# Fecal metabolites after four weeks of mid-dose (5%) carbon tetrachloride in mice, positive mode

Mice were injected intraperitoneally with 5% carbon tetrachloride in olive oil three times a week for four weeks, and their feces were compared with those of olive-oil-only controls. Repeated CCl4 exposure damages hepatocytes through radicals formed by liver cytochrome P450 2E1 and models chronic hepatitis with fibrosis. Stool was collected 24 h after the final dose and profiled by targeted positive-mode LC-MS.

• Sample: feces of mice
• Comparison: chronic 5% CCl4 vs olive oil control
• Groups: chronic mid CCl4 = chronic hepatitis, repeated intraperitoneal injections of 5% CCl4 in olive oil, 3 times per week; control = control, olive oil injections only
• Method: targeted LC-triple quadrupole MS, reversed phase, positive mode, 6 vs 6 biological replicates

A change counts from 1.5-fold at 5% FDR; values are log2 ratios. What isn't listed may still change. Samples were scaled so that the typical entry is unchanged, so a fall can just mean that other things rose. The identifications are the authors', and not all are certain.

Of 67 compounds compared, none was higher and 1 lower in “chronic mid CCl4” than in “control”.

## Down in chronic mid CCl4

| metabolite | log2 ratio |
| --- | --- |
| Hydroxyphenylpyruvic acid | -4.0 |

4-Hydroxyphenylpyruvic acid, a product of tyrosine transamination, fell, and the drop was large. Because this compound gives a very weak signal in stool, the size of the fold change should be read with caution.